# CELE_F17E9.5 – DUF7087 domain-containing protein in Caenorhabditis elegans [O61521]

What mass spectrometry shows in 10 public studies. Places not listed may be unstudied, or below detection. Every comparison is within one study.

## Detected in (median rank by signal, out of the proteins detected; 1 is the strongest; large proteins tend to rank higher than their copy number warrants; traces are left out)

  whole body	#2000 of 5100 (4 studies, 580 to 3000)
  whole organism	#2100 of 5200 (2 studies, 980 to 3200)
  young adult	#3500 of 5400 (1 study)

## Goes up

  ufd-3 mutant vs wild type [whole Caenorhabditis elegans worms]: 6.1× (n=3)
  day 15 vs day 1 of adulthood, wild type [whole adult C. elegans worms]: 1.9× (n=4)

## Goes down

  added Sip1 vs no added chaperone [insoluble fraction of lysate from non-synchronized hsp-17 deletion Caenorhabditis elegans heated at 37 °C]: 3.1× (n=4)
  day 5 vs day 1 of adulthood, wild type [whole adult C. elegans worms]: 2.5× (n=4)
  daf-2(e1370) vs wild type, both at day 15 of adulthood [whole adult C. elegans worms]: 3.1× (n=4)

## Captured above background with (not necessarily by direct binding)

  SUTU-7::TurboID pull-down in maco-1 mutant vs SEC-61.B TurboID control [streptavidin pull-downs of biotinylated proteins from whole L4/young adult Caenorhabditis elegans MP3 strain]: 2.1× (n=3)